**Probable decarboxylase (PA1417) in Pseudomonas aeruginosa**

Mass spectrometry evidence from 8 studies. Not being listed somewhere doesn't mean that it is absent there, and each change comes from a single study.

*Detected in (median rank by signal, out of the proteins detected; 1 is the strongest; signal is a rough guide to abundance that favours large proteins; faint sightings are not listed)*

- cultured cells (Pseudomonas aeruginosa with Pseudomonas phage WCHPA-P1) | rank 1800 of 3400 (1 study)
- cultured cells | rank 1800 of 3100 (6 studies, 900 to 2600)
- cultured cells (Pseudomonas aeruginosa with Pseudomonas phage phiKZ) | rank 2200 of 3300 (1 study)

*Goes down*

- 10 µM D3 vs DMSO [Pseudomonas aeruginosa PAO1 cells]: 1.7-fold (n=4)